# Pbx1 (PBX homeobox 1), Rattus norvegicus

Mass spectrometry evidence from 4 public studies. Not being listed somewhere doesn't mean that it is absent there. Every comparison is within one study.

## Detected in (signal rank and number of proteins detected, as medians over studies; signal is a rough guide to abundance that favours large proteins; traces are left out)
cortical neurons; #2200 of 4700 (1 study)
glomerulus; #3700 of 6200 (1 study)

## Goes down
angiotumoroid (tumor cells plus microvascular fragments) vs microvascular fragment spheroid, in angiotumoroids of primary rat breast tumor cells co-cultured with adipose-derived microvascular fragments in low-attachment culture vs spheroids of rat adipose-derived microvascular fragments grown in low-attachment culture: 1.7-fold (n=4)
7-day myotubes vs undifferentiated myoblasts, in membrane-enriched fraction of rat L6 myoblast cell line differentiated into myotubes: 1.4-fold (n=3)